## Danio rerio rpl10 Large ribosomal subunit protein uL16

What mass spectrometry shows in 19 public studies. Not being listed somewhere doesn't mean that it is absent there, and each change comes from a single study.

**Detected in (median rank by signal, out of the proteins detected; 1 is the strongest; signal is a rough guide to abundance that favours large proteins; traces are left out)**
  embryo: no. 180 of 3800 (3 studies, 180 to 240)
  larval trunk: no. 250 of 5700 (1 study)
  liver: no. 280 of 3000 (2 studies, 140 to 430)
  PAC2 cells: no. 560 of 6400 (1 study)
  retina: no. 280 of 1300 (1 study)
  endothelial cells: no. 400 of 2000 (1 study)
  heart atrium: no. 280 of 830 (1 study)
  gastrointestinal tract: no. 450 of 1700 (1 study)
  atrium: no. 1000 of 5300 (1 study)
  sperm: no. 1100 of 4700 (1 study)
  ventricle: no. 1100 of 5000 (1 study)
  brain: no. 460 of 800 (1 study)
  larva: no. 600 of 1300 (3 studies, 270 to 670)
  testis: no. 550 of 1100 (1 study)
  eye: no. 1200 of 2700 (1 study)

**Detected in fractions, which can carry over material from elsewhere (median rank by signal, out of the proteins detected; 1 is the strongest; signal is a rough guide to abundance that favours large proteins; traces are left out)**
  lens, cortex: no. 190 of 1600 (1 study)
  lens, nucleus: no. 380 of 1500 (1 study)

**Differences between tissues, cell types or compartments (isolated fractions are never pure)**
  lens of adult wild-type AB zebrafish; lens nucleus vs lens cortex: 2.7× lower (n=3)